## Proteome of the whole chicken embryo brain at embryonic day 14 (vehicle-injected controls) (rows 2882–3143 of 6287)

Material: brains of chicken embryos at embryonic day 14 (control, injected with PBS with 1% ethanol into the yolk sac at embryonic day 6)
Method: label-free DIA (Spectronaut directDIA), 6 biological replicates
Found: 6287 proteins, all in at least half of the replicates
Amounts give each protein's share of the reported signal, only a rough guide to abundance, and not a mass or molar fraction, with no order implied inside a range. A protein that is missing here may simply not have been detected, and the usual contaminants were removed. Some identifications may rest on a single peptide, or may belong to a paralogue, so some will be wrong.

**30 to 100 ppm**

| Gene name | Accession | Protein |
| --- | --- | --- |
| A0A8V0YIB0 | A0A8V0YIB0 | VWFC domain-containing protein |
| A0A8V0ZSH6 | A0A8V0ZSH6 | Solute carrier family 16 member 1 |
| A0A8V0ZTG3 | A0A8V0ZTG3 | Death domain-containing protein |
| ABLIM1 | A0A8V0ZNG3 | Actin binding LIM protein 1 |
| ADNP | A0A1D5PL01 | Activity dependent neuroprotector homeobox |
| ADSS1 | A0A8V0Z059 | Adenylosuccinate synthetase isozyme 1 |
| AFAP1L2 | A0A8V0ZHY8 | Actin filament associated protein 1 like 2 |
| AHNAK2 | A0A8V0ZIT5 | Uncharacterized protein |
| AKAP8 | A0A8V0XM32 | A-kinase anchoring protein 8 |
| AKAP8L | A0A8V0XAX3 | A-kinase anchoring protein 8 like |
| ALDH18A1 | A0A1D5PL38 | Delta-1-pyrroline-5-carboxylate synthase |
| AMN1 | A0A8V0Y1J9 | Antagonist of mitotic exit network 1 homolog |
| ANKRD28 | A0A3Q2U8S7 | Ankyrin repeat domain 28 |
| ANKS1A | A0A8V1A543 | Ankyrin repeat and sterile alpha motif domain containing 1A |
| AP1S2 | A0A8V0XBT5 | AP complex subunit sigma |
| APC | A0A1D5PC88 | APC regulator of WNT signaling pathway |
| APIP | Q5ZLP2 | Methylthioribulose-1-phosphate dehydratase |
| AQR | A0A8V0XHD1 | Aquarius intron-binding spliceosomal factor |
| ARFGEF1 | A0A1D5P6U6 | ADP ribosylation factor guanine nucleotide exchange factor 1 |
| ARL5B | A0A8V0XR99 | ADP ribosylation factor like GTPase 5B |
| ARL8BL | A0A1D5NTX3 | ADP-ribosylation factor-like 8B-like |
| ARL9 | A0A8V0XLE9 | ADP ribosylation factor like GTPase 9 |
| ARMC8 | A0A1D5PP06 | Armadillo repeat-containing protein 8 |
| ASMTL | A0A8V0X3M0 | Acetylserotonin O-methyltransferase like |
| ATL2 | A0A8V0YZ01 | Atlastin GTPase 2 |
| ATP13A1 | A0A8V0XGA8 | Endoplasmic reticulum transmembrane helix translocase |
| ATP6V0C | A0A8V0Z0Z3 | V-type proton ATPase proteolipid subunit |
| ATP8A2 | A0A1D5P6U3 | Phospholipid-transporting ATPase |
| ATXN3 | Q9W689 | Ataxin-3 |
| BCAS2 | A0A8V1A7U7 | Pre-mRNA-splicing factor SPF27 |
| BCKDHB | A0A1D5P765 | Branched chain keto acid dehydrogenase E1 subunit beta |
| BCL2L1 | Q07816 | Bcl-2-like protein 1 |
| BLVRA | A0A1D5NWT1 | Biliverdin reductase A |
| BNAS1 | Q25QX5 | BASH/BLNK N-terminal associated protein 1 |
| BORCS5 | Q5ZJA9 | BLOC-1-related complex subunit 5 |
| C1orf198 | A0A8V0XPL3 | Chromosome 1 open reading frame 198 |
| C2CD2 | A0A8V0YBE3 | C2 calcium dependent domain containing 2 |
| CALB1 | P04354 | Calbindin |
| CAMK1 | A0A8V0ZKC0 | Calcium/calmodulin dependent protein kinase I |
| CAMK2G | A0A8V0ZI83 | calcium/calmodulin-dependent protein kinase |
| CCDC32 | A0A8V0ZRC7 | Coiled-coil domain containing 32 |
| CCDC92 | R4GHY8 | Coiled-coil domain containing 92 |
| CHCHD2 | A0A8V1AJS4 | Coiled-coil-helix-coiled-coil-helix domain containing 2 |
| CHTOP | A0A8V1A8P8 | Chromatin target of PRMT1 |
| CIAO1 | A0A8V0ZD81 | Probable cytosolic iron-sulfur protein assembly protein CIAO1 |
| CISD2 | A0A8V0YYM2 | CDGSH iron-sulfur domain-containing protein 2 |
| CLINT1 | A0A8V0YJN8 | Clathrin interactor 1 |
| CMAS | A0A8V0YA67 | N-acylneuraminate cytidylyltransferase |
| CNTN5 | Q90W79 | Contactin-5 |
| COL6A3 | A0A8V0Y950 | Collagen type VI alpha 3 chain |
| COMMD1 | A0A8V0YX63 | COMM domain-containing protein 1 |
| COPS7B | A0A8V0Z1Y4 | COP9 signalosome subunit 7B |
| COQ8A | F1NGM2 | Coenzyme Q8A |
| CRAT | A0A8V1AHE6 | Carnitine O-acetyltransferase |
| CREB1 | A0A8V1A2K3 | cAMP responsive element binding protein 1 |
| CSNK1G2 | A0A8V1A675 | non-specific serine/threonine protein kinase |
| CTSH | A0A8V0YP97 | Cathepsin H |
| CUNH17orf49 | A0A8V0X5D0 | Chromatin complexes subunit BAP18 |
| CWC15 | E1C8V6 | CWC15 spliceosome associated protein homolog |
| CYBC1 | A0A8V1AG97 | Essential for reactive oxygen species protein |
| DAP3 | A0A8V1A8K8 | Small ribosomal subunit protein mS29 |
| DBF4 | A0A3Q3AFV8 | DBF4 zinc finger |
| DEGS1 | Q5F3C1 | Sphingolipid delta(4)-desaturase DES1 |
| DFNA5 | A0A8V0XFB5 | DFNA5, deafness associated tumor suppressor |
| DHCR24 | A0A8V0ZY51 | 24-dehydrocholesterol reductase |
| DHRS11 | Q71R50 | Dehydrogenase/reductase SDR family member 11 |
| DMAP1 | A0A8V1AAZ2 | DNA methyltransferase 1 associated protein 1 |
| DMD | A0A8V0X835 | Dystrophin |
| DNAJA1 | A0A1L1RZR2 | DnaJ heat shock protein family (Hsp40) member A1 |
| DNAJC13 | A0A8V0Z1C6 | DnaJ heat shock protein family (Hsp40) member C13 |
| DNAJC5 | A0A8V1A036 | DnaJ heat shock protein family (Hsp40) member C5 |
| DOCK11 | A0A8V0YHZ1 | Dedicator of cytokinesis 11 |
| DST | A0A8V0X5H4 | Dystonin |
| DUT | A0A1L1RUW7 | Deoxyuridine 5'-triphosphate nucleotidohydrolase |
| EI24 | A0A8V1A2A3 | EI24, autophagy associated transmembrane protein |
| ENY2 | A0A8V0XVB6 | Transcription and mRNA export factor ENY2 |
| EPHA4 | Q07496 | Ephrin type-A receptor 4 |
| EPN3 | A0A8V1APK7 | Epsin 3 |
| EXFABP | A0A1D5NW85 | Extracellular fatty acid-binding protein |
| EXOC5 | Q5F3N2 | Exocyst complex component 5 |
| FAM168A | A0A8V0XDZ0 | Family with sequence similarity 168 member A |
| FAM177A1 | A0A8V0XM25 | Family with sequence similarity 177 member A1 |
| FAM192A | A0A8V0ZP56 | Family with sequence similarity 192 member A |
| FAM20B | F1NZJ0 | FAM20B, glycosaminoglycan xylosylkinase |
| FAM91A1 | A0A8V0XT61 | Family with sequence similarity 91 member A1 |
| FBXO21 | A0A8V0X306 | F-box protein 21 |
| FBXO22 | A0A8V0ZQU6 | F-box protein 22 |
| FEN1 | Q5ZLN4 | Flap endonuclease 1 |
| FGA | P14448 | Fibrinogen alpha chain |
| FHIP1B | A0A8V0X2T9 | FHF complex subunit HOOK interacting protein 1B |
| FNTA | A0A8V0YNE3 | Farnesyltransferase, CAAX box, alpha |
| FSTL1 | A0A8V1A1C6 | Follistatin like 1 |
| FUNDC2 | A0A1D5PY21 | FUN14 domain containing 2 |
| FXYD6 | A0A8V0ZRS4 | FXYD domain-containing ion transport regulator |
| GABBR2 | A0A1D5P1L7 | Gamma-aminobutyric acid type B receptor subunit 2 |
| GABPA | A0A8V0Y8G3 | GA binding protein transcription factor alpha subunit |
| GABRA1 | P19150 | Gamma-aminobutyric acid receptor subunit alpha-1 |
| GABRB2 | A0A1D5PMW7 | Gamma-aminobutyric acid type A receptor beta2 subunit |
| GALNT2 | A0A8V0Y6W2 | Polypeptide N-acetylgalactosaminyltransferase |
| GAR1 | A0A8V0XAS6 | H/ACA ribonucleoprotein complex subunit |
| GFRA1 | O13156 | GDNF family receptor alpha-1 |
| GJA1 | P14154 | Gap junction alpha-1 protein |
| GluR1 | Q90855 | Glutamate receptor |
| GNG5 | R4GKD1 | Guanine nucleotide-binding protein subunit gamma |
| GPC4 | A0A8V0Z0Z0 | Glypican 4 |
| GRIN2B | F1NMB0 | Glutamate receptor |
| GRK5 | E1BQG4 | G protein-coupled receptor kinase |
| HCCS | Q5F339 | Holocytochrome c-type synthase |
| HDAC1 | P56517 | Histone deacetylase 1 |
| HEATR1 | A0A8V0Y2A0 | HEAT repeat-containing protein 1 |
| HERC1 | A0A8V0ZSG6 | HECT and RLD domain containing E3 ubiquitin protein ligase family member 1 |
| HMG14 | P12274 | Non-histone chromosomal protein HMG-14B |
| HMGCL | P35915 | Hydroxymethylglutaryl-CoA lyase, mitochondrial |
| HMGN1 | A0A8V0YDY2 | High mobility group nucleosome binding domain 1 |
| HOMER3 | A0A8V1AA25 | Homer scaffold protein 3 |
| HOOK1 | Q5ZJ27 | Protein Hook homolog 1 |
| HSPA14 | A0A8V0XNV2 | Heat shock protein family A (Hsp70) member 14 |
| IGLL1 | P20763 | Ig lambda chain C region |
| IKBKAP | A0A8V0XY66 | Elongator complex protein 1 |
| IMPAD1 | A0A8V0XGI1 | 3'(2'), 5'-bisphosphate nucleotidase 2 |
| ITM2B | A0A8V0XB18 | Integral membrane protein 2 |
| IWS1 | E1BRQ9 | Interacts with SUPT6H, CTD assembly factor 1 |
| JAGN1 | A0A1D5P4Q8 | Jagunal homolog 1 |
| KYAT3 | A0A8V0ZT84 | Kynurenine aminotransferase 3 |
| LAMTOR2 | A0A8V1A768 | Late endosomal/lysosomal adaptor, MAPK and MTOR activator 2 |
| LHPP | A0A8V0X406 | Phospholysine phosphohistidine inorganic pyrophosphate phosphatase |
| LOC121107545 | A0A8V1AH30 | Prefoldin subunit 2 |
| LOC121108727 | A0A8V0XD98 | THO complex 6 |
| LOC121112063 | A0A8V1A8U2 | Protein JTB |
| LPCAT1 | A0A8V0XTC0 | Lysophosphatidylcholine acyltransferase 1 |
| LSM1 | A0A8V0YWM1 | U6 snRNA-associated Sm-like protein LSm1 |
| MAGI1 | A0A8V0ZCJ7 | Membrane associated guanylate kinase, WW and PDZ domain containing 1 |
| MAPK10 | A0A8V0XAT0 | Stress-activated protein kinase JNK |
| MBD3 | A0A3Q3AW20 | Methyl-CpG binding domain protein 3 |
| MCM2 | A0A8V1AFJ9 | DNA replication licensing factor MCM2 |
| MDGA2 | A0A8V0Z888 | MAM domain containing glycosylphosphatidylinositol anchor 2 |
| METAP1 | Q5ZIM5 | Methionine aminopeptidase 1 |
| MPC1L | A0A8V0XJB2 | Mitochondrial pyruvate carrier |
| MRPL16 | A0A8V0ZKF1 | Large ribosomal subunit protein uL16m |
| MRPL21 | A0A8V0ZYL7 | Mitochondrial ribosomal protein L21 |
| MRPL38 | A0A8V1ANQ8 | Mitochondrial ribosomal protein L38 |
| MRPL46 | A0A8V0ZJT3 | Large ribosomal subunit protein mL46 |
| MRPS17 | E1C9H4 | Mitochondrial ribosomal protein S17 |
| MRPS31 | A0A8V0XHK5 | Small ribosomal subunit protein mS31 |
| MRPS35 | A0A1D5P7Q3 | Mitochondrial ribosomal protein S35 |
| MRPS7 | Q5ZMU0 | Small ribosomal subunit protein uS7m |
| MSH2 | A0A8V0Z2L4 | DNA mismatch repair protein |
| MT-CO1 | P18943 | Cytochrome c oxidase subunit 1 |
| MT-ND4L | P18942 | NADH-ubiquinone oxidoreductase chain 4L |
| MTAP | A0A8V0X194 | S-methyl-5'-thioadenosine phosphorylase |
| MTSS1 | A0A8V0XUY0 | MTSS1, I-BAR domain containing |
| MYCBP2 | A0A8V0X0X1 | RCR-type E3 ubiquitin transferase |
| NAT8B | A0A1D5PKH6 | N-acetyltransferase 8B (putative,/pseudo |
| NELFB | Q5ZLK9 | Negative elongation factor complex member B |
| NGLY1 | A0A8V0XFV9 | Peptide-N(4)-(N-acetyl-beta-glucosaminyl)asparagine amidase |
| NID1 | A0A8V0Y357 | Nidogen 1 |
| NR2C2AP | A0A8V1AIK3 | Nuclear receptor 2C2 associated protein |
| NRDC | F1NLC8 | Nardilysin convertase |
| NT5DC1 | E1C3Z6 | 5'-nucleotidase domain containing 1 |
| NUDT9 | A0A8V0XAH5 | Nudix hydrolase 9 |
| NUMA1 | A0A8V0X5V0 | Nuclear mitotic apparatus protein 1 |
| NUP160 | A0A8V0ZYF5 | Nucleoporin 160 |
| NUP50 | A0A8V0YFU8 | Nucleoporin 50 |
| NXF1 | A0A8V0X1Y3 | Nuclear RNA export factor 1 |
| OPHN1 | A0A8V0YHG8 | Oligophrenin-1 |
| OSTF1 | Q5ZJJ9 | Osteoclast-stimulating factor 1 |
| OTUD6B | Q5ZIP6 | Deubiquitinase OTUD6B |
| P33MONOX | Q5F368 | Putative monooxygenase p33MONOX |
| PAK4 | A0A8V0Y2H2 | non-specific serine/threonine protein kinase |
| PAM16 | A0A8V0YYD2 | Presequence translocase associated motor 16 |
| PBRM1 | Q90941 | Protein polybromo-1 |
| PCYT1B | A0A8V0XBA3 | choline-phosphate cytidylyltransferase |
| PDLIM5 | A0A8V0XJD2 | PDZ and LIM domain 5 |
| PEX11B | A0A8V1AGN3 | Peroxisomal biogenesis factor 11 beta |
| PI4KA | A0A8V0ZYM1 | 1-phosphatidylinositol 4-kinase |
| PITPNM2 | A0A8V0ZVF0 | Phosphatidylinositol transfer protein membrane associated 2 |
| PLPPR4 | A0A8V0ZY17 | Phospholipid phosphatase related 4 |
| PLRG1 | A0A1L1RM96 | Pleiotropic regulator 1 |
| PPP1R19L | A0A8V0ZT93 | Protein phosphatase 1 regulatory subunit 9 like |
| PPP4R2 | Q5ZMU6 | Serine/threonine-protein phosphatase 4 regulatory subunit 2 |
| PPP6R2 | A0A8V0XQD0 | Protein phosphatase 6 regulatory subunit 2 |
| PPT2 | A0A8V0X4I2 | Palmitoyl-protein thioesterase 2 |
| PRELP | A0A1D5PAN0 | Proline and arginine rich end leucine rich repeat protein |
| PRPF4B | A0A8V0Y457 | Serine/threonine-protein kinase PRP4 homolog |
| PSD2 | A0A1D5P0H4 | Pleckstrin and Sec7 domain containing 2 |
| PSEN1 | Q4JIM4 | Presenilin-1 |
| PTCD3 | A0A8V0YWH6 | Small ribosomal subunit protein mS39 |
| PTGR2 | A0A8V0Z902 | Prostaglandin reductase 2 |
| PTTG1IP | A0A8V0ZY06 | PSI domain-containing protein |
| PURG | A0A8V0XVG7 | Purine rich element binding protein G |
| RAC2 | A0A8V0YQP4 | Ras-related C3 botulinum toxin substrate 2 (rho family, small GTP binding protein Rac2) |
| RAF1 | P05625 | RAF proto-oncogene serine/threonine-protein kinase |
| RAP2B | A0A8V0XBX5 | small monomeric GTPase |
| RBMS3 | A0A3Q2U0I8 | RNA binding motif single stranded interacting protein 3 |
| RGS19 | A0A8V0ZMA8 | Regulator of G-protein signaling 19 |
| RGS7 | A0A1D5PT23 | Regulator of G protein signaling 7 |
| RHOG2 | Q5ZMG8 | RHOG family member 2 |
| RNF7 | A0A8V1A2B6 | Ring finger protein 7 |
| RPRD1A | F1NQ92 | Regulation of nuclear pre-mRNA domain-containing protein 1A |
| RPRD1B | A0A8V0YTG0 | Regulation of nuclear pre-mRNA domain containing 1B |
| RUNDC3A | A0A3Q3ALV5 | RUN domain-containing protein 3A |
| SBNO1 | Q5F371 | Protein strawberry notch homolog 1 |
| SCAF8 | A0A8V0XMS6 | SR-related CTD associated factor 8 |
| SCN2A | A0A8V1A5Z8 | Sodium channel protein |
| SEC16A | A0A8V1A7G0 | Protein transport protein sec16 |
| SEMA4B | A0A8V0ZCK8 | Semaphorin 4B |
| SGTB | A0A8V0YF56 | Small glutamine rich tetratricopeptide repeat containing beta |
| SHKBP1 | E1C9F1 | Potassium channel tetramerization domain containing 3 |
| SIK3 | A0A8V1A259 | SIK family kinase 3 |
| SKIV2L | A0A8V0ZZI7 | SKI2 subunit of superkiller complex |
| SKIV2L2 | A0A8V0YUC5 | Ski2 like RNA helicase 2 |
| SLC12A9 | A0A8V0Z3F6 | Solute carrier family 12 member 9 |
| SLC25A14 | A0A8V0Z396 | Solute carrier family 25 member 14 |
| SLC43A3 | A0A8V1A0T0 | Solute carrier family 43 member 3 |
| SLMAP | A0A8V1A244 | Sarcolemma associated protein |
| SMAD1 | Q56IA0 | Mothers against decapentaplegic homolog |
| SMAP2 | Q5F413 | Stromal membrane-associated protein 2 |
| SMU1 | Q5ZME8 | WD40 repeat-containing protein SMU1 |
| SNX5 | F1P337 | Sorting nexin |
| SPRYD7 | A0A8V0XLM6 | SPRY domain-containing protein 7 |
| SRPK1 | A0A8V1A1P3 | SRSF protein kinase 1 |
| SRPRB | A0A8V0ZZE1 | Signal recognition particle receptor subunit beta |
| STAM2 | A0A8V0Y8L3 | Signal transducing adaptor molecule 2 |
| STAT5A | A0A8V0ZST8 | Signal transducer and activator of transcription |
| SUB1 | Q5ZK63 | Activated RNA polymerase II transcriptional coactivator p15 |
| SV2B | A0A1D5PW37 | Synaptic vesicle glycoprotein 2B |
| TANC2 | A0A8V0ZM23 | Tetratricopeptide repeat, ankyrin repeat and coiled-coil containing 2 |
| TARBP2 | A0A8V0ZRL4 | TARBP2 subunit of RISC loading complex |
| TBC1D9B | A0A8V0YRT2 | TBC1 domain family member 9B |
| TENM1 | A0A1D5PWG0 | Teneurin transmembrane protein 1 |
| TENM2 | Q9DER5 | Teneurin-2 |
| TENM4 | A0A8V0Y913 | Teneurin transmembrane protein 4 |
| THSD7A | A0A8V0XF59 | Thrombospondin type 1 domain containing 7A |
| TIGAR | A0A8V1A0T4 | Fructose-2,6-bisphosphatase TIGAR |
| TLCD4 | A0A8V0ZGI5 | TLC domain containing 4 |
| TMEM126A | A0A8V0XRM3 | Transmembrane protein 126A |
| TMOD3 | A0A8V0ZMW1 | Tropomodulin 3 |
| TMX2 | A0A1L1RNA9 | Thioredoxin related transmembrane protein 2 |
| TRAPPC10 | A0A8V0Y733 | Trafficking protein particle complex subunit 10 |
| TRMT5 | A0A8V0Z3Y0 | tRNA (guanine(37)-N1)-methyltransferase |
| TSPO | A0A8V0YBR3 | Translocator protein |
| TUSC2 | A0A1D5PMP7 | Tumor suppressor 2, mitochondrial calcium regulator |
| UBA52 | A0A8V1ACS0 | Ubiquitin-ribosomal protein eL40 fusion protein |
| UBE2J1 | A0A1L1RND8 | Ubiquitin conjugating enzyme E2 J1 |
| UFL1 | Q5ZMG1 | E3 UFM1-protein ligase 1 |
| UNC45A | A0A1D5P9T4 | Unc-45 myosin chaperone A |
| UQCC1 | A0A8V0ZJQ9 | Ubiquinol-cytochrome c reductase complex assembly factor 1 |
| VAMP7 | Q5ZL74 | Vesicle-associated membrane protein 7 |
| VKORC1 | A0A8V0X8C7 | vitamin-K-epoxide reductase (warfarin-sensitive) |
| VMA21 | Q5ZLL0 | Vacuolar ATPase assembly integral membrane protein VMA21 |
| VPS33A | A0A8V0ZXT5 | VPS33A core subunit of CORVET and HOPS complexes |
| WASF3 | A0A3Q2UPF3 | Wiskott-Aldrich syndrome protein family member |
| WBP2 | A0A8V1AFC3 | WW domain binding protein 2 |
| WDFY3 | A0A1D5PMX3 | WD repeat and FYVE domain containing 3 |
| WDR18 | A0A8V1AGV9 | WD repeat-containing protein 18 |
| WDR26 | A0A8V0YWH5 | WD repeat domain 26 |
| WDR48 | Q5F3K4 | WD repeat-containing protein 48 |
| WDR54 | A0A8V0XK31 | WD repeat domain 54 |
| WIPI2 | Q5ZHN3 | WD repeat domain phosphoinositide-interacting protein 2 |
| YTHDF1 | A0A8V0ZZY8 | YTH domain-containing family protein |
| ZBTB10 | A0A8V0XP80 | Zinc finger and BTB domain containing 10 |
| ZC3H11A | Q5ZJJ1 | Zinc finger CCCH domain-containing protein 11A |